Bos taurus F12 Coagulation factor XII

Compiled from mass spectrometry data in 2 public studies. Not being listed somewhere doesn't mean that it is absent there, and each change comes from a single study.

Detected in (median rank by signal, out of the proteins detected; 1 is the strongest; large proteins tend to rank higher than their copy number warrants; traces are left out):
- blood serum: no. 120 of 400 (1 study)

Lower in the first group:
- small extracellular vesicles isolated by ultracentrifugation from foetal bovine serum | heat inactivation after EV depletion vs no heat inactivation | 2.6-fold (n=3)
- small extracellular vesicles isolated by ultracentrifugation from foetal bovine serum | heat inactivation after EV depletion vs heat inactivation before EV depletion | 3-fold (n=3)